NCU08964 60S ribosomal protein L10 in Neurospora crassa

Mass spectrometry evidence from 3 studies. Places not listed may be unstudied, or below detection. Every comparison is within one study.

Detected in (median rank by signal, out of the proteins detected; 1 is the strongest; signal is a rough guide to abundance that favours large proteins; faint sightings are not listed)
cultured cells  #100 of 3200 (2 studies, 96 to 110)
mycelium  #350 of 3600 (1 study)
conidia  #550 of 3600 (1 study)